Utp15 – U3 small nucleolar RNA-associated protein 15 homolog in Rattus norvegicus [A2RRU3]

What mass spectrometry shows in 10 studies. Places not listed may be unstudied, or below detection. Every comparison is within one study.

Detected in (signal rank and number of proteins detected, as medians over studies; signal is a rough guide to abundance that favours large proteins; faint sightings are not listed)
heart primordium	#1300 of 7200 (1 study)
primitive heart tube	#2000 of 7100 (1 study)
INS-1 832/13 cells	#1500 of 3200 (1 study)
bone marrow mesenchymal stromal cells	#3000 of 7300 (1 study)
thymus	#2400 of 3800 (1 study)
RCS cells	#2200 of 3400 (1 study)
neurointermediate lobe of pituitary	#4100 of 7800 (1 study)
INS-1 cells	#3400 of 5000 (1 study)
NR8383 cells	#3800 of 6000 (1 study)
INS-1E cells	#6700 of 10000 (1 study)

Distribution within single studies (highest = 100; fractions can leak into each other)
fractions of INS-1E cells: nucleus 100, membranes 38, whole 24, cytoplasm 20

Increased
neonatal rat ventricular myocytes in culture | Tbx18 transduction vs GFP transduction | 1.4× (n=5)

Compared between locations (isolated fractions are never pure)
Rattus norvegicus INS-1E cells | nucleus vs total lysate | 3.7× higher (n=3)